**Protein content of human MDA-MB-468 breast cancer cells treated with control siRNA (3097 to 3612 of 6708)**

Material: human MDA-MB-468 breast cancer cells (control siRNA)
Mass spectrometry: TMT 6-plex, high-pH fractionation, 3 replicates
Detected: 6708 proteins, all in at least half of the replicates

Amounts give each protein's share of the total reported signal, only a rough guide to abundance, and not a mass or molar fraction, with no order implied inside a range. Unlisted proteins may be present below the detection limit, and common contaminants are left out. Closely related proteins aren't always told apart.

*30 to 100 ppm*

| gene | description |
| --- | --- |
| AAK1 | AP2-associated protein kinase 1 |
| AAMDC | Mth938 domain-containing protein |
| ABRAXAS2 | BRISC complex subunit Abraxas 2 |
| ACBD5 | Acyl-CoA-binding domain-containing protein 5 |
| ACOT8 | Acyl-coenzyme A thioesterase 8 |
| ACOX3 | Peroxisomal acyl-coenzyme A oxidase 3 |
| ACSL4 | Long-chain-fatty-acid--CoA ligase 4 |
| ACTR1B | Beta-centractin |
| ADA | Adenosine deaminase |
| ADAM17 | Disintegrin and metalloproteinase domain-containing protein 17 |
| ADAM9 | Disintegrin and metalloproteinase domain-containing protein 9 |
| ADI1 | Acireductone dioxygenase |
| AGO1 | Protein argonaute-1 |
| ALAD | Delta-aminolevulinic acid dehydratase |
| ALKBH5 | RNA demethylase ALKBH5 |
| ANKRD28 | Serine/threonine-protein phosphatase 6 regulatory ankyrin repeat subunit A |
| ARG2 | Arginase-2, mitochondrial |
| ARHGAP12 | Rho GTPase-activating protein 12 |
| ARHGEF10 | Rho guanine nucleotide exchange factor 10 |
| ARHGEF18 | Rho guanine nucleotide exchange factor 18 |
| ARHGEF5 | Rho guanine nucleotide exchange factor 5 |
| ARL6IP4 | ADP-ribosylation factor-like protein 6-interacting protein 4 |
| ARMC10 | Armadillo repeat-containing protein 10 |
| ARMC8 | Armadillo repeat-containing protein 8 |
| ARPIN | Arpin |
| ATF7IP | Activating transcription factor 7-interacting protein 1 |
| ATG4B | Cysteine protease ATG4B |
| ATG9A | Autophagy-related protein 9A |
| ATOX1 | Copper transport protein ATOX1 |
| ATP6AP2 | Renin receptor |
| ATP6V0A4 | V-type proton ATPase 116 kDa subunit a 4 |
| AURKA | Aurora kinase A |
| AURKB | Aurora kinase B |
| BABAM1 | BRISC and BRCA1-A complex member 1 |
| BAG1 | BAG family molecular chaperone regulator 1 |
| BCAP29 | B-cell receptor-associated protein 29 |
| BCL9L | B-cell CLL/lymphoma 9-like protein |
| BIRC5 | Baculoviral IAP repeat-containing protein 5 |
| BOLA2 | BolA-like protein 2 |
| BRD8 | Bromodomain-containing protein 8 |
| BTN2A1 | Butyrophilin subfamily 2 member A1 |
| C11orf54 | Ester hydrolase C11orf54 |
| C19orf53 | Leydig cell tumor 10 kDa protein homolog |
| C8orf82 | UPF0598 protein C8orf82 |
| CADM4 | Cell adhesion molecule 4 |
| CARHSP1 | Calcium-regulated heat-stable protein 1 |
| CASP10 | Caspase-10 |
| CASP6 | Caspase-6 |
| CBX8 | Chromobox protein homolog 8 |
| CCDC12 | Coiled-coil domain containing 12, isoform CRA_a |
| CCDC22 | Coiled-coil domain-containing protein 22 |
| CCDC71L | Coiled-coil domain-containing protein 71L |
| CCDC9 | Coiled-coil domain-containing protein 9 |
| CCDC9B | Coiled-coil domain-containing protein 9B |
| CDC23 | Cell division cycle protein 23 homolog |
| CDC42BPA | Serine/threonine-protein kinase MRCK alpha |
| CDC42EP1 | Cdc42 effector protein 1 |
| CDK5RAP1 | Mitochondrial tRNA methylthiotransferase CDK5RAP1 |
| CDK5RAP2 | CDK5 regulatory subunit-associated protein 2 |
| CDK7 | Cyclin-dependent kinase 7 |
| CDKN2AIP | CDKN2A-interacting protein |
| CDR2L | Cerebellar degeneration-related protein 2-like |
| CDYL | Chromodomain Y-like protein |
| CEP85 | Centrosomal protein of 85 kDa |
| CHAF1A | Chromatin assembly factor 1 subunit A |
| CHD1 | Chromodomain-helicase-DNA-binding protein 1 |
| CHD8 | Chromodomain-helicase-DNA-binding protein 8 |
| CHEK2 | Serine/threonine-protein kinase Chk2 |
| CHMP3 | Charged multivesicular body protein 3 |
| CHUK | Inhibitor of nuclear factor kappa-B kinase subunit alpha |
| CIAO1 | Probable cytosolic iron-sulfur protein assembly protein CIAO1 |
| CKAP2 | Cytoskeleton-associated protein 2 |
| CKS1B | Cyclin-dependent kinases regulatory subunit 1 |
| CLDN3 | Claudin-3 |
| CLNS1A | Methylosome subunit pICln |
| CNOT9 | CCR4-NOT transcription complex subunit 9 |
| COA3 | Cytochrome c oxidase assembly factor 3 homolog, mitochondrial |
| COG6 | Conserved oligomeric Golgi complex subunit 6 |
| COPS7B | COP9 signalosome complex subunit 7b |
| CTBP1 | C-terminal-binding protein 1 |
| CTH | Cystathionine gamma-lyase |
| CTSC | Dipeptidyl peptidase 1 |
| CTTNBP2NL | CTTNBP2 N-terminal-like protein |
| CWC15 | Spliceosome-associated protein CWC15 homolog |
| CYBA | Cytochrome b-245 light chain |
| CYBC1 | Cytochrome b-245 chaperone 1 |
| CYP20A1 | Cytochrome P450 20A1 |
| CYP4X1 | Cytochrome P450 4X1 |
| DAG1 | Dystroglycan 1 |
| DAP | Death-associated protein 1 |
| DBR1 | Lariat debranching enzyme |
| DCTN3 | Dynactin subunit 3 |
| DCUN1D5 | DCN1-like protein 5 |
| DDHD2 | Triacylglycerol hydrolase DDHD2 |
| DDX20 | Probable ATP-dependent RNA helicase DDX20 |
| DDX28 | Probable ATP-dependent RNA helicase DDX28 |
| DDX49 | Probable ATP-dependent RNA helicase DDX49 |
| DENND4C | DENN domain-containing protein 4C |
| DHRS7B | Dehydrogenase/reductase SDR family member 7B |
| DIP2A | Disco-interacting protein 2 homolog A |
| DLGAP4 | Disks large-associated protein 4 |
| DNAJB12 | DnaJ (Hsp40) homolog, subfamily B, member 12, isoform CRA_c |
| DNAJC1 | DnaJ homolog subfamily C member 1 |
| DNAJC10 | DnaJ homolog subfamily C member 10 |
| DNAJC21 | DnaJ homolog subfamily C member 21 |
| DNAJC5 | DnaJ homolog subfamily C member 5 |
| DNMT3A | DNA (cytosine-5)-methyltransferase 3A |
| DPH5 | Diphthine methyl ester synthase |
| DPP7 | Dipeptidyl peptidase 2 |
| DR1 | Protein Dr1 |
| DRAP1 | Dr1-associated corepressor |
| DSC2 | Desmocollin-2 |
| DTD1 | D-aminoacyl-tRNA deacylase 1 |
| DYNLT1 | Dynein light chain Tctex-type 1 |
| EIF2D | Eukaryotic translation initiation factor 2D |
| EIF4E2 | Eukaryotic translation initiation factor 4E type 2 |
| ELF3 | ETS-related transcription factor Elf-3 |
| EMC3 | ER membrane protein complex subunit 3 |
| EMC4 | ER membrane protein complex subunit 4 |
| ENY2 | Transcription and mRNA export factor ENY2 |
| EP400 | E1A-binding protein p400 |
| ERCC3 | General transcription and DNA repair factor IIH helicase/translocase subunit XPB |
| ERG28 | Ergosterol biosynthetic protein 28 homolog |
| ERGIC3 | Endoplasmic reticulum-Golgi intermediate compartment protein 3 |
| ETFDH | Electron transfer flavoprotein-ubiquinone oxidoreductase, mitochondrial |
| EXOSC2 | Exosome complex component RRP4 |
| EXOSC6 | Exosome complex component MTR3 |
| EZH2 | Histone-lysine N-methyltransferase EZH2 |
| FAH | Fumarylacetoacetase |
| FAHD1 | Oxaloacetate tautomerase FAHD1, mitochondrial |
| FAM111B | Serine protease FAM111B |
| FAM118B | Protein FAM118B |
| FAM136A | Protein FAM136A |
| FAM177A1 | Protein FAM177A1 |
| FAM210A | Protein FAM210A |
| FAM83B | Protein FAM83B |
| FARP1 | FERM, ARHGEF and pleckstrin domain-containing protein 1 |
| FBXL18 | F-box/LRR-repeat protein 18 |
| FBXO2 | F-box only protein 2 |
| FBXO3 | F-box only protein 3 |
| FHIP2A | FHF complex subunit HOOK interacting protein 2A |
| FKBP1A | Peptidyl-prolyl cis-trans isomerase FKBP1A |
| FMNL2 | Formin-like protein 2 |
| FN3K | Fructosamine-3-kinase |
| FNBP1 | Formin-binding protein 1 |
| FNBP4 | Formin-binding protein 4 |
| FOXRED1 | FAD-dependent oxidoreductase domain-containing protein 1 |
| FTSJ1 | tRNA (cytidine(32)/guanosine(34)-2'-O)-methyltransferase |
| FUCA1 | Tissue alpha-L-fucosidase |
| FUNDC2 | FUN14 domain-containing protein 2 |
| GALM | Galactose mutarotase |
| GALNS | N-acetylgalactosamine-6-sulfatase |
| GCC2 | GRIP and coiled-coil domain-containing protein 2 |
| GCFC2 | Intron Large complex component GCFC2 |
| GGPS1 | Geranylgeranyl pyrophosphate synthase |
| GGT1 | Glutathione hydrolase 1 proenzyme |
| GLA | Alpha-galactosidase A |
| GMPR2 | GMP reductase |
| GNAQ | Guanine nucleotide-binding protein G(q) subunit alpha |
| GNG5 | Guanine nucleotide-binding protein G(I)/G(S)/G(O) subunit gamma-5 |
| GNL3L | Guanine nucleotide-binding protein-like 3-like protein |
| GNPAT | Dihydroxyacetone phosphate acyltransferase |
| GNS | N-acetylglucosamine-6-sulfatase |
| GOLGA5 | Golgin subfamily A member 5 |
| GOLIM4 | Golgi integral membrane protein 4 |
| GORAB | RAB6-interacting golgin |
| GPATCH4 | G patch domain-containing protein 4 |
| GPATCH8 | G patch domain-containing protein 8 |
| GPX8 | Probable glutathione peroxidase 8 |
| GRB7 | Growth factor receptor-bound protein 7 |
| GSE1 | Genetic suppressor element 1 |
| GSK3A | Glycogen synthase kinase-3 alpha |
| GSTZ1 | Maleylacetoacetate isomerase |
| GTF2E2 | Transcription initiation factor IIE subunit beta |
| H2AX | Histone H2AX |
| H3C15 | Histone H3.2 |
| H6PD | GDH/6PGL endoplasmic bifunctional protein |
| HDHD3 | Haloacid dehalogenase-like hydrolase domain-containing protein 3 |
| HEATR5A | HEAT repeat-containing protein 5A |
| HEATR5B | HEAT repeat-containing protein 5B |
| HECTD3 | E3 ubiquitin-protein ligase HECTD3 |
| HECW2 | E3 ubiquitin-protein ligase HECW2 |
| HELLS | Lymphoid-specific helicase |
| HERC1 | Probable E3 ubiquitin-protein ligase HERC1 |
| HEXIM1 | Protein HEXIM1 |
| HIP1 | Huntingtin-interacting protein 1 |
| HJURP | Holliday junction recognition protein |
| HMGN5 | High mobility group nucleosome-binding domain-containing protein 5 |
| HOOK2 | Protein Hook homolog 2 |
| HPF1 | Histone PARylation factor 1 |
| HS1BP3 | HCLS1-binding protein 3 |
| IBA57 | Iron-sulfur cluster assembly factor IBA57, mitochondrial |
| IDH3G | Isocitrate dehydrogenase [NAD] subunit gamma, mitochondrial |
| IDI1 | Isopentenyl-diphosphate Delta-isomerase 1 |
| IFI30 | Gamma-interferon-inducible lysosomal thiol reductase |
| IFI44 | Interferon-induced protein 44 |
| IFIT2 | Interferon-induced protein with tetratricopeptide repeats 2 |
| IFIT5 | Interferon-induced protein with tetratricopeptide repeats 5 |
| IGFBP3 | Insulin-like growth factor-binding protein 3 |
| IGSF3 | Immunoglobulin superfamily member 3 |
| IMP3 | U3 small nucleolar ribonucleoprotein protein IMP3 |
| IMP4 | U3 small nucleolar ribonucleoprotein protein IMP4 |
| INTS3 | Integrator complex subunit 3 |
| INTS9 | Integrator complex subunit 9 |
| IPO13 | Importin-13 |
| IRF9 | Interferon regulatory factor 9 |
| ITSN1 | Intersectin-1 |
| IVNS1ABP | Influenza virus NS1A-binding protein |
| JMJD6 | Bifunctional arginine demethylase and lysyl-hydroxylase JMJD6 |
| KAT7 | Histone acetyltransferase KAT7 |
| KATNB1 | Katanin p80 WD40 repeat-containing subunit B1 |
| KGD4 | Alpha-ketoglutarate dehydrogenase component 4 |
| KIF15 | Kinesin-like protein KIF15 |
| KIF20B | Kinesin-like protein KIF20B |
| KLC4 | Kinesin light chain 4 |
| LAMTOR1 | Ragulator complex protein LAMTOR1 |
| LCLAT1 | Lysocardiolipin acyltransferase 1 |
| LCMT1 | Leucine carboxyl methyltransferase 1 |
| LDAF1 | Lipid droplet assembly factor 1 |
| LEO1 | RNA polymerase-associated protein LEO1 |
| LHPP | Phospholysine phosphohistidine inorganic pyrophosphate phosphatase |
| LIMCH1 | LIM and calponin homology domains-containing protein 1 |
| LONP2 | Lon protease homolog 2, peroxisomal |
| LRRC41 | Leucine-rich repeat-containing protein 41 |
| LRRC57 | Leucine-rich repeat-containing protein 57 |
| LRRC8A | Volume-regulated anion channel subunit LRRC8A |
| LSG1 | Large subunit GTPase 1 homolog |
| LSM12 | Protein LSM12 |
| LSM6 | U6 snRNA-associated Sm-like protein LSm6 |
| LXN | Latexin |
| LYN | Tyrosine-protein kinase Lyn |
| LZIC | Protein LZIC |
| MAEA | Macrophage erythroblast attacher |
| MAP2 | Microtubule-associated protein 2 |
| MCAM | Cell surface glycoprotein MUC18 |
| MED14 | Mediator of RNA polymerase II transcription subunit 14 |
| MED16 | Mediator of RNA polymerase II transcription subunit 16 |
| MED17 | Mediator of RNA polymerase II transcription subunit 17 |
| MED8 | Mediator of RNA polymerase II transcription subunit 8 |
| METTL15 | 12S rRNA N(4)-cytidine methyltransferase METTL15 |
| METTL7A | Methyltransferase-like protein 7A |
| MFN2 | Mitofusin-2 |
| MFSD10 | Major facilitator superfamily domain-containing protein 10 |
| MGME1 | Mitochondrial genome maintenance exonuclease 1 |
| MICAL1 | [F-actin]-monooxygenase MICAL1 |
| MIEN1 | Migration and invasion enhancer 1 |
| MINK1 | Misshapen-like kinase 1 |
| MINPP1 | Multiple inositol polyphosphate phosphatase 1 |
| MIPEP | Mitochondrial intermediate peptidase |
| MLYCD | Malonyl-CoA decarboxylase, mitochondrial |
| MMAB | Corrinoid adenosyltransferase MMAB |
| MOCOS | Molybdenum cofactor sulfurase |
| MON1B | Vacuolar fusion protein MON1 homolog B |
| MORF4L1 | Mortality factor 4-like protein 1 |
| MORF4L2 | Mortality factor 4-like protein 2 |
| MPC2 | Mitochondrial pyruvate carrier 2 |
| MPI | Mannose-6-phosphate isomerase |
| MRPL14 | Large ribosomal subunit protein uL14m |
| MRPL16 | Large ribosomal subunit protein uL16m |
| MRPL24 | Large ribosomal subunit protein uL24m |
| MRPL28 | Large ribosomal subunit protein bL28m |
| MRPL47 | Large ribosomal subunit protein uL29m |
| MRPL58 | Large ribosomal subunit protein mL62 |
| MRPS11 | Small ribosomal subunit protein uS11m |
| MRPS21 | Small ribosomal subunit protein bS21m |
| MRPS25 | Small ribosomal subunit protein mS25 |
| MRPS28 | Small ribosomal subunit protein bS1m |
| MRPS30 | Large ribosomal subunit protein mL65 |
| MRPS7 | 28S ribosomal protein S7, mitochondrial |
| MRS2 | Magnesium transporter MRS2 homolog, mitochondrial |
| MTA3 | Metastasis-associated protein MTA3 |
| MTIF2 | Translation initiation factor IF-2, mitochondrial |
| MTPAP | Poly(A) RNA polymerase, mitochondrial |
| MTUS1 | Microtubule-associated tumor suppressor 1 |
| MVB12A | Multivesicular body subunit 12A |
| MYG1 | MYG1 exonuclease |
| MYO19 | Unconventional myosin-XIX |
| MYO5B | Unconventional myosin-Vb |
| NAA30 | N-alpha-acetyltransferase 30 |
| NAA35 | N-alpha-acetyltransferase 35, NatC auxiliary subunit |
| NADK2 | NAD kinase 2, mitochondrial |
| NARS2 | Asparaginyl-tRNA synthetase |
| NAXD | ATP-dependent (S)-NAD(P)H-hydrate dehydratase |
| NBN | Nibrin |
| NCAM1 | Neural cell adhesion molecule 1 |
| NCBP2 | Nuclear cap-binding protein subunit 2 |
| NCBP3 | Nuclear cap-binding protein subunit 3 |
| NCDN | Neurochondrin |
| NCOR1 | Nuclear receptor corepressor 1 |
| NDRG1 | Protein NDRG1 |
| NDUFA11 | NADH dehydrogenase [ubiquinone] 1 alpha subcomplex subunit 11 |
| NDUFA12 | NADH dehydrogenase [ubiquinone] 1 alpha subcomplex subunit 12 |
| NDUFA2 | NADH dehydrogenase [ubiquinone] 1 alpha subcomplex subunit 2 |
| NDUFA7 | NADH dehydrogenase [ubiquinone] 1 alpha subcomplex subunit 7 |
| NDUFA8 | NADH dehydrogenase [ubiquinone] 1 alpha subcomplex subunit 8 |
| NDUFB9 | NADH dehydrogenase [ubiquinone] 1 beta subcomplex subunit 9 |
| NDUFS6 | NADH dehydrogenase [ubiquinone] iron-sulfur protein 6, mitochondrial |
| NDUFS8 | NADH dehydrogenase [ubiquinone] iron-sulfur protein 8, mitochondrial |
| NEBL | Nebulette |
| NELFA | Negative elongation factor A |
| NELFE | Negative elongation factor E |
| NF2 | Merlin |
| NFYC | Nuclear transcription factor Y subunit gamma |
| NGDN | Neuroguidin |
| NHSL1 | NHS-like protein 1 |
| NIT1 | Deaminated glutathione amidase |
| NOC4L | Nucleolar complex protein 4 homolog |
| NOL12 | Nucleolar protein 12 |
| NOL3 | Nucleolar protein 3 |
| NOL9 | Polynucleotide 5'-hydroxyl-kinase NOL9 |
| NSD3 | Histone-lysine N-methyltransferase NSD3 |
| NSRP1 | Nuclear speckle splicing regulatory protein 1 |
| NSUN4 | 5-cytosine rRNA methyltransferase NSUN4 |
| NT5C | 5'(3')-deoxyribonucleotidase, cytosolic type |
| NT5DC2 | 5'-nucleotidase domain-containing protein 2 |
| NUP43 | Nucleoporin Nup43 |
| NUP58 | Nucleoporin p58/p45 |
| NVL | Nuclear valosin-containing protein-like |
| OARD1 | ADP-ribose glycohydrolase OARD1 |
| OSBPL2 | Oxysterol-binding protein-related protein 2 |
| OTUD4 | OTU domain-containing protein 4 |
| P3H1 | Prolyl 3-hydroxylase 1 |
| P4HA2 | Prolyl 4-hydroxylase subunit alpha-2 |
| PAK1 | Serine/threonine-protein kinase PAK 1 |
| PALM | Paralemmin-1 |
| PALS2 | Protein PALS2 |
| PARD3 | Partitioning defective 3 homolog |
| PARN | Poly(A)-specific ribonuclease PARN |
| PATJ | InaD-like protein |
| PAWR | PRKC apoptosis WT1 regulator protein |
| PCBD1 | Pterin-4-alpha-carbinolamine dehydratase |
| PELO | Protein pelota homolog |
| PEX11B | Peroxisomal membrane protein 11B |
| PEX3 | Peroxisomal biogenesis factor 3 |
| PFN2 | Profilin |
| PGP | Glycerol-3-phosphate phosphatase |
| PHKB | Phosphorylase b kinase regulatory subunit beta |
| PHLDA1 | Pleckstrin homology-like domain family A member 1 |
| PHLDB3 | Pleckstrin homology-like domain family B member 3 |
| PIGK | GPI-anchor transamidase |
| PIGS | GPI-anchor transamidase component PIGS |
| PLBD2 | Putative phospholipase B-like 2 |
| PLD3 | 5'-3' exonuclease PLD3 |
| PLEKHA1 | Pleckstrin homology domain-containing family A member 1 |
| PLEKHF2 | Pleckstrin homology domain-containing family F member 2 |
| PLOD2 | Procollagen-lysine,2-oxoglutarate 5-dioxygenase 2 |
| PNO1 | RNA-binding protein PNO1 |
| PNPLA2 | Patatin-like phospholipase domain-containing protein 2 |
| PNPLA6 | Patatin-like phospholipase domain-containing protein 6 |
| POLA2 | DNA polymerase alpha subunit B |
| POLE | DNA polymerase epsilon catalytic subunit A |
| POLR1C | DNA-directed RNA polymerases I and III subunit RPAC1 |
| POLR1G | DNA-directed RNA polymerase I subunit RPA34 |
| PON2 | Serum paraoxonase/arylesterase 2 |
| PPHLN1 | Periphilin-1 |
| PPIL3 | Peptidyl-prolyl cis-trans isomerase |
| PPIL4 | Peptidyl-prolyl cis-trans isomerase-like 4 |
| PPP1R12C | Protein phosphatase 1 regulatory subunit 12C |
| PPP1R2 | Protein phosphatase inhibitor 2 |
| PPP1R37 | Protein phosphatase 1 regulatory subunit 37 |
| PPP1R8 | Nuclear inhibitor of protein phosphatase 1 |
| PPP1R9B | Neurabin-2 |
| PPP2CA | Serine/threonine-protein phosphatase 2A catalytic subunit alpha isoform |
| PPP4C | Serine/threonine-protein phosphatase 4 catalytic subunit |
| PPP4R3B | Serine/threonine-protein phosphatase 4 regulatory subunit 3B |
| PRIM1 | DNA primase small subunit |
| PRKACB | cAMP-dependent protein kinase catalytic subunit beta |
| PRNP | Major prion protein |
| PRPF38B | Pre-mRNA-splicing factor 38B |
| PTGR2 | Prostaglandin reductase 2 |
| PTP4A1 | Protein tyrosine phosphatase type IVA 1 |
| PWP1 | Periodic tryptophan protein 1 homolog |
| QKI | KH domain-containing RNA-binding protein QKI |
| QPRT | Nicotinate-nucleotide pyrophosphorylase [carboxylating] |
| QSOX2 | Sulfhydryl oxidase 2 |
| RAB27B | Ras-related protein Rab-27B |
| RAB4A | Ras-related protein Rab-4A |
| RAB5A | Ras-related protein Rab-5A |
| RAB9A | Ras-related protein Rab-9A |
| RABGEF1 | Rab5 GDP/GTP exchange factor |
| RABGGTB | Geranylgeranyl transferase type-2 subunit beta |
| RAI1 | Retinoic acid-induced protein 1 |
| RALBP1 | RalA-binding protein 1 |
| RALGAPB | Ral GTPase-activating protein subunit beta |
| RAP1A | Ras-related protein Rap-1A |
| RARRES1 | Retinoic acid receptor responder protein 1 |
| RASA1 | Ras GTPase-activating protein 1 |
| RASAL2 | Ras GTPase-activating protein nGAP |
| REEP4 | Receptor expression-enhancing protein 4 |
| RGS10 | Regulator of G-protein signaling 10 |
| RHOG | Rho-related GTP-binding protein RhoG |
| RING1 | E3 ubiquitin-protein ligase RING1 |
| RIOX2 | Ribosomal oxygenase 2 |
| RMDN1 | Regulator of microtubule dynamics protein 1 |
| RMND5A | E3 ubiquitin-protein transferase RMND5A |
| RNF214 | RING finger protein 214 |
| RPA3 | Replication protein A 14 kDa subunit |
| RPIA | Ribose-5-phosphate isomerase |
| RPRD1A | Regulation of nuclear pre-mRNA domain-containing protein 1A |
| RPS27 | Small ribosomal subunit protein eS27 |
| RPS6KA3 | Ribosomal protein S6 kinase alpha-3 |
| RPTOR | Regulatory-associated protein of mTOR |
| SAP30BP | SAP30-binding protein |
| SCAF4 | SR-related and CTD-associated factor 4 |
| SCAMP1 | Secretory carrier-associated membrane protein 1 |
| SCAMP2 | Secretory carrier-associated membrane protein 2 |
| SCO2 | Protein SCO2 homolog, mitochondrial |
| SDC1 | Syndecan-1 |
| SEC14L2 | SEC14-like protein 2 |
| SEC24A | Protein transport protein Sec24A |
| SEC24B | Protein transport protein Sec24B |
| SERPINA3 | Alpha-1-antichymotrypsin |
| SH2D4A | SH2 domain-containing protein 4A |
| SHFL | Shiftless antiviral inhibitor of ribosomal frameshifting protein |
| SHMT1 | Serine hydroxymethyltransferase, cytosolic |
| SIRT1 | NAD-dependent protein deacetylase sirtuin-1 |
| SIRT2 | NAD-dependent protein deacetylase sirtuin-2 |
| SLC1A4 | Neutral amino acid transporter A |
| SLC25A19 | Mitochondrial thiamine pyrophosphate carrier |
| SLC25A20 | Mitochondrial carnitine/acylcarnitine carrier protein |
| SLC25A22 | Mitochondrial glutamate carrier 1 |
| SLC25A32 | Solute carrier family 25 member 32 |
| SLC27A1 | Long-chain fatty acid transport protein 1 |
| SLC33A1 | Acetyl-coenzyme A transporter 1 |
| SLC7A1 | High affinity cationic amino acid transporter 1 |
| SMAP | Small acidic protein |
| SMG9 | Nonsense-mediated mRNA decay factor SMG9 |
| SMPDL3B | Acid sphingomyelinase-like phosphodiesterase 3b |
| SNRPF | Small nuclear ribonucleoprotein F |
| SNX4 | Sorting nexin-4 |
| SOX9 | Transcription factor SOX-9 |
| SPCS1 | Signal peptidase complex subunit 1 |
| SPECC1 | Cytospin-B |
| SPEN | Msx2-interacting protein |
| SPINT1 | Kunitz-type protease inhibitor 1 |
| ST3GAL4 | CMP-N-acetylneuraminate-beta-galactosamide-alpha-2,3-sialyltransferase 4 |
| STAG1 | Cohesin subunit SA-1 |
| STAM2 | Signal transducing adapter molecule 2 |
| STEAP3 | Metalloreductase STEAP3 |
| STING1 | Stimulator of interferon genes protein |
| STK4 | Serine/threonine-protein kinase 4 |
| STX5 | Syntaxin-5 |
| SURF4 | Surfeit locus protein 4 |
| SYK | Tyrosine-protein kinase SYK |
| SYNGR2 | Synaptogyrin-2 |
| SYNJ2BP-COX16 | Protein SYNJ2BP-COX16 |
| SYNRG | Synergin gamma |
| SYPL1 | Synaptophysin-like protein 1 |
| SYTL4 | Synaptotagmin-like protein 4 |
| TAB1 | TGF-beta-activated kinase 1 and MAP3K7-binding protein 1 |
| TACC1 | Transforming acidic coiled-coil-containing protein 1 |
| TACO1 | Translational activator of cytochrome c oxidase 1 |
| TANK | TRAF family member-associated NF-kappa-B activator |
| TBC1D10A | TBC1 domain family member 10A |
| TBC1D10B | TBC1 domain family member 10B |
| TBC1D17 | TBC1 domain family member 17 |
| TBC1D4 | TBC1 domain family member 4 |
| TBC1D5 | TBC1 domain family member 5 |
| TCEAL4 | Transcription elongation factor A protein-like 4 |
| TDP2 | Tyrosyl-DNA phosphodiesterase 2 |
| TELO2 | Telomere length regulation protein TEL2 homolog |
| TEP1 | Telomerase protein component 1 |
| TEX30 | Testis-expressed protein 30 |
| TFB2M | Dimethyladenosine transferase 2, mitochondrial |
| TFCP2 | Alpha-globin transcription factor CP2 |
| THOC3 | THO complex subunit 3 |
| TIGAR | Fructose-2,6-bisphosphatase TIGAR |
| TIMM13 | Mitochondrial import inner membrane translocase subunit Tim13 |
| TIMM17A | Mitochondrial import inner membrane translocase subunit Tim17-A |
| TIMM23B | Mitochondrial import inner membrane translocase subunit Tim23B |
| TIMM8A | Mitochondrial import inner membrane translocase subunit Tim8 A |
| TIMM9 | Mitochondrial import inner membrane translocase subunit Tim9 |
| TMA16 | Translation machinery-associated protein 16 |
| TMCC1 | Transmembrane and coiled-coil domains protein 1 |
| TMEM205 | Transmembrane protein 205 |
| TMEM245 | Transmembrane protein 245 |
| TMLHE | Trimethyllysine dioxygenase, mitochondrial |
| TMX3 | Protein disulfide-isomerase TMX3 |
| TPRKB | EKC/KEOPS complex subunit TPRKB |
| TRAPPC4 | Trafficking protein particle complex subunit 4 |
| TRAPPC8 | Trafficking protein particle complex subunit 8 |
| TRAPPC9 | Trafficking protein particle complex subunit 9 |
| TRIM22 | E3 ubiquitin-protein ligase TRIM22 |
| TRIM24 | Transcription intermediary factor 1-alpha |
| TRPM4 | Transient receptor potential cation channel subfamily M member 4 |
| TRUB1 | Pseudouridylate synthase TRUB1 |
| TSEN34 | tRNA-splicing endonuclease subunit Sen34 |
| TSPYL5 | Testis-specific Y-encoded-like protein 5 |
| TTC39A | Tetratricopeptide repeat protein 39A |
| TTC4 | Tetratricopeptide repeat domain 4, isoform CRA_a |
| TTC5 | Tetratricopeptide repeat protein 5 |
| TTN | Titin |
| TUT1 | Speckle targeted PIP5K1A-regulated poly(A) polymerase |
| TXNL4A | Thioredoxin-like protein 4A |
| UBASH3B | Ubiquitin-associated and SH3 domain-containing protein B |
| UBR2 | E3 ubiquitin-protein ligase UBR2 |
| UCK2 | Uridine-cytidine kinase 2 |
| UCKL1 | Uridine-cytidine kinase-like 1 |
| UQCRH | Cytochrome b-c1 complex subunit 6, mitochondrial |
| USP48 | Ubiquitin carboxyl-terminal hydrolase 48 |
| USP8 | Ubiquitin carboxyl-terminal hydrolase 8 |
| VAMP8 | Vesicle-associated membrane protein 8 |
| VANGL1 | Vang-like protein 1 |
| VPS13A | Intermembrane lipid transfer protein VPS13A |
| VPS25 | Vacuolar protein-sorting-associated protein 25 |
| VPS33A | Vacuolar protein sorting-associated protein 33A |
| VPS37B | Vacuolar protein sorting-associated protein 37B |
| VPS51 | Vacuolar protein sorting-associated protein 51 homolog |
| WWC1 | Protein KIBRA |
| XIAP | E3 ubiquitin-protein ligase XIAP |
| XPO4 | Exportin-4 |
| ZMYM2 | Zinc finger MYM-type protein 2 |
| ZMYM3 | Zinc finger MYM-type protein 3 |
| ZNF148 | Zinc finger protein 148 |
| ZNF207 | BUB3-interacting and GLEBS motif-containing protein ZNF207 |
| ZPR1 | Zinc finger protein ZPR1 |